Title: rplF 50S ribosomal protein L6, Rhizobium favelukesii

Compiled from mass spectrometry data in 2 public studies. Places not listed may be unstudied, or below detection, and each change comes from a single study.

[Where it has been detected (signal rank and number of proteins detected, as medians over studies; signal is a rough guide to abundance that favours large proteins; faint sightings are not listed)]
- cultured cells	rank 32 of 3300 (1 study)

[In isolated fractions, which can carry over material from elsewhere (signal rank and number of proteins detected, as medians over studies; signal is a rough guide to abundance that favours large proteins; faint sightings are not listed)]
- cultured cells, membranes	rank 59 of 2800 (1 study)
- cultured cells, cytosol	rank 94 of 1800 (1 study)
- cultured cells, culture medium	rank 270 of 1000 (1 study)